# Cytosolic purine 5'-nucleotidase (Nt5c2) in Mus musculus (entries 1 to 163 of 326)

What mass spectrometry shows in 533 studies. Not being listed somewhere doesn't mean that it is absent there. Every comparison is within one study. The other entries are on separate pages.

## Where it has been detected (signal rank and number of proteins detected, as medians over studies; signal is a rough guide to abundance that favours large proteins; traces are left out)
  blood myeloid cells | #400 of 6000 (1 study)
  mini-oocytes | #450 of 6000 (1 study)
  small cell lung cancer cells | #500 of 5700 (1 study)
  MII oocytes | #520 of 3800 (4 studies, 430 to 900)
  iKras PDAC cells | #680 of 5100 (1 study)
  nucleus pulposus | #660 of 4300 (1 study)
  LM3 cells | #790 of 5800 (1 study)
  full-grown oocytes | #590 of 3200 (2 studies, 310 to 870)
  Th17 cells | #820 of 6000 (1 study)
  late 1-cell embryo | #770 of 5200 (2 studies, 490 to 1100)
  spermatocytes | #900 of 7000 (1 study)
  late 2-cell embryo | #810 of 5200 (2 studies, 490 to 1100)
  cardiac outflow tract | #910 of 6200 (1 study)
  germinal vesicle oocytes | #740 of 3800 (2 studies, 670 to 820)
  testis | #920 of 5500 (8 studies, middle half 770 to 1500)
  bone marrow pro/pre-B cells | #800 of 4200 (1 study)
  AML12 cells | #820 of 4100 (3 studies, 440 to 1000)
  oocytes | #680 of 2800 (6 studies, 450 to 1100)
  lung adenocarcinoma cells | #990 of 5500 (1 study)
  round spermatids | #1100 of 6100 (2 studies, 810 to 1400)
  Ba/F3 cells | #970 of 4900 (3 studies, 760 to 1400)
  pancreatic cancer cells | #1200 of 7100 (1 study)
  neocortex | #1100 of 5100 (1 study)
  cultured microglia | #1400 of 7000 (1 study)
  1-cell embryo | #730 of 2000 (2 studies, 680 to 790)
  4-cell embryo | #980 of 3600 (2 studies, 720 to 1200)
  lung neutrophils | #1000 of 4000 (2 studies, 910 to 1200)
  reticulocytes | #740 of 2000 (1 study)
  cancer-associated fibroblasts | #1200 of 5500 (1 study)
  blood plasma | #820 of 2400 (1 study)
  oocytes and preimplantation embryos | #860 of 2600 (1 study)
  KPK cells | #1000 of 3700 (1 study)
  E0771 cells | #1300 of 6000 (1 study)
  AML cells | #1300 of 5600 (1 study)
  mammary tumor cells | #920 of 2700 (1 study)
  spermatogonia | #1400 of 5900 (2 studies, 1200 to 1600)
  BMA3.1A7 cells | #1300 of 5500 (1 study)
  embryo head | #1500 of 7400 (1 study)
  B16 cells | #1300 of 5600 (1 study)
  thymus | #1600 of 7800 (3 studies, 1100 to 1800)
  8-cell embryo | #1100 of 3900 (2 studies, 830 to 1400)
  2-cell embryo | #780 of 1800 (2 studies, 750 to 810)
  immortalized macrophages | #1300 of 4900 (1 study)
  bone marrow | #1200 of 4400 (4 studies, 1100 to 1400)
  pre-B cells | #1000 of 3000 (2 studies, 940 to 1100)
  immortalized bone marrow-derived macrophages | #1300 of 5100 (3 studies, 640 to 1600)
  left atrium | #1400 of 5300 (2 studies, 1200 to 1600)
  IMG microglial cells | #1700 of 7700 (2 studies)
  metaphase II oocytes | #790 of 1600 (1 study)
  midbrain | #1400 of 5100 (1 study)
  bone marrow-derived macrophages | #1500 of 5600 (10 studies, middle half 1300 to 1600)
  lacrimal gland | #760 of 1500 (1 study)
  pancreatic epithelial cells | #1500 of 5400 (1 study)
  lineage-negative bone marrow cells | #1300 of 4000 (1 study)
  activated B cells | #1800 of 7800 (2 studies, 1700 to 1900)
  pancreatic cancer organoids | #1500 of 5100 (1 study)
  bone marrow neutrophils | #1300 of 4000 (3 studies, 1100 to 1700)
  glomeruli | #2100 of 9700 (1 study)
  bone marrow inflammatory monocytes | #1700 of 6700 (1 study)
  diaphragm | #1700 of 6100 (1 study)
  MIN6 cells | #1600 of 5600 (2 studies, 580 to 2600)
  spleen | #1700 of 6600 (11 studies, middle half 1500 to 2400)
  lens | #1200 of 3100 (2 studies, 1100 to 1300)
  3T3-L1 adipocytes | #1200 of 3000 (1 study)
  pancreatic islets | #1700 of 5900 (5 studies, 1400 to 2100)
  neuroblastoma tumor | #2000 of 8200 (2 studies, 1800 to 2200)
  heart left ventricle | #1400 of 4200 (5 studies, 1000 to 1900)
  hypothalamus | #1700 of 6200 (6 studies, 1400 to 2900)
  calvaria | #1500 of 4600 (1 study)
  preosteoclasts | #1700 of 5600 (1 study)
  right atrium | #1700 of 5500 (2 studies, 1500 to 1800)
  brain endothelial cells | #1600 of 4900 (4 studies, 1300 to 1800)
  BV-2 cells | #1800 of 6200 (3 studies, 1200 to 2400)
  cortical cultures (Mus musculus with Human alphaherpesvirus 1) | #1400 of 4100 (1 study)
  Pfa1 embryonic fibroblasts | #990 of 1900 (1 study)
  podocytes | #1700 of 5500 (2 studies, 1300 to 2000)
  forearm bone | #1800 of 6400 (1 study)
  RAW264.7 cells (Mus musculus with Streptococcus suis) | #1200 of 2800 (1 study)
  femur | #1800 of 6200 (1 study)
  cortical neurons | #1700 of 5500 (7 studies, 1200 to 3000)
  macrophages | #1700 of 5500 (2 studies, 1500 to 2000)
  preCFU-E bone marrow progenitors | #1600 of 4400 (1 study)
  lung tumor-derived cells | #1000 of 1800 (1 study)
  lung tumor | #1700 of 5000 (2 studies, 1200 to 2100)
  anterior presomitic mesoderm | #2100 of 7500 (1 study)
  γδT17 cells | #1800 of 6100 (1 study)
  cortical cultures | #1500 of 4200 (1 study)
  somites | #2100 of 7500 (1 study)
  pelvis | #1900 of 6100 (1 study)
  blood progenitor cells | #2200 of 8300 (1 study)
  Hoxb8-derived neutrophils | #1500 of 3900 (1 study)
  C2C12 myoblasts | #1000 of 1700 (1 study)
  synovial fluid cells | #1400 of 3100 (1 study)
  kidney | #1800 of 5200 (22 studies, middle half 1600 to 2100)
  T cells | #2000 of 6800 (2 studies, 1900 to 2200)
  olfactory bulb | #1700 of 4800 (2 studies, 1500 to 2000)
  left ventricle | #1700 of 4900 (4 studies, 1500 to 2000)
  aorta | #1700 of 4600 (2 studies, 1200 to 2200)
  heart infarct border zone | #1400 of 2900 (1 study)
  reprogrammed hepatocytes | #1600 of 3800 (1 study)
  alveolar macrophages | #1600 of 4000 (1 study)
  heart | #1700 of 4300 (24 studies, middle half 1300 to 2000)
  C2C12 cells | #2200 of 7200 (1 study)
  tendon | #1600 of 3600 (1 study)
  leukemia stem cells | #2000 of 6100 (2 studies, 1600 to 2500)
  neural progenitor cells | #1800 of 4600 (2 studies, 1300 to 2300)
  cardiomyocytes | #1700 of 3900 (2 studies, 1100 to 2200)
  soleus muscle | #1800 of 4800 (5 studies, 1200 to 2900)
  J774A.1 cells | #2100 of 5900 (1 study)
  visceral adipose tissue | #2500 of 8700 (1 study)
  pancreas | #2300 of 7000 (3 studies, 1900 to 2900)
  granulosa cells | #1500 of 3200 (1 study)
  right ventricle | #1900 of 4900 (3 studies, 1700 to 1900)
  embryonic fibroblasts | #2100 of 5900 (22 studies, middle half 1600 to 2600)
  kidney medullary cells | #1800 of 4200 (1 study)
  LLC cells | #2000 of 5500 (1 study)
  colon epithelial cells | #2200 of 6200 (2 studies, 770 to 3600)
  forebrain | #2400 of 7600 (1 study)
  colon | #2500 of 8200 (4 studies, 2300 to 3200)
  posterior presomitic mesoderm | #2400 of 7400 (1 study)
  cytotoxic T cells | #2300 of 6600 (5 studies, 1900 to 2500)
  lung | #2200 of 6000 (16 studies, middle half 1800 to 3100)
  stomach | #2500 of 7700 (3 studies, 2500 to 2600)
  nucleus accumbens | #2100 of 5400 (1 study)
  muscle-tendon junction | #1600 of 3400 (1 study)
  cerebral microvessels | #1400 of 2300 (1 study)
  ML-1 cells | #2400 of 7000 (1 study)
  skeletal muscle | #2000 of 5200 (4 studies, 1700 to 2200)
  B16-F10 cells | #2400 of 7400 (1 study)
  NIH-3T3 cells | #2100 of 5300 (6 studies, 1400 to 3900)
  thalamus | #2700 of 8800 (1 study)
  CLU177 cells | #1800 of 4100 (1 study)
  muscle stem cells | #2200 of 5900 (2 studies, 1200 to 3100)
  MutuDC cells | #2300 of 6400 (1 study)
  Th2 cells | #2400 of 7200 (2 studies, 2200 to 2700)
  MH22a cells | #2300 of 6300 (1 study)
  embryo | #2100 of 5400 (2 studies, 590 to 3600)
  cerebellum | #2300 of 6300 (6 studies, 2000 to 3500)
  jejunum | #2500 of 7600 (2 studies, 1800 to 3300)
  peripheral nerve | #1600 of 2900 (1 study)
  gonadal adipose tissue | #2300 of 6400 (1 study)
  spleen B cells | #2200 of 5900 (2 studies, 2000 to 2500)
  lymph node T cells | #2500 of 7000 (1 study)
  inhibitory forebrain neurons | #1800 of 3800 (1 study)
  Hoxb8 progenitor cells | #2000 of 4800 (1 study)
  fetal liver HSPCs | #1700 of 3300 (1 study)
  GT1-7 cells | #1800 of 3700 (1 study)
  intestinal organoids | #2200 of 5300 (2 studies, 2000 to 2300)
  spinal cord neural stem cells | #2200 of 5400 (1 study)
  cultured hippocampal neurons | #2000 of 4400 (1 study)
  ventral tegmental area | #1700 of 3200 (1 study)
  sciatic nerve | #2500 of 6700 (4 studies, 1500 to 2800)
  Hoxb8-derived macrophages | #2000 of 4300 (1 study)
  tail tendon | #1500 of 2300 (1 study)
  kidney glomerulus | #2800 of 8800 (1 study)
  RAW264.7 cells | #2200 of 5300 (3 studies, 1800 to 3300)
  microglia | #2300 of 5600 (10 studies, middle half 1600 to 2900)
  cortical neurons (Mus musculus with West Nile virus) | #2100 of 4800 (1 study)
  CD8+ T cells | #2600 of 6900 (8 studies, middle half 2200 to 2900)
  MEF cells | #2200 of 5100 (1 study)
  brain | #2400 of 6000 (29 studies, middle half 2100 to 2600)
  large intestine | #2700 of 7300 (1 study)
  primary myoblasts | #2200 of 5000 (2 studies, 1800 to 2600)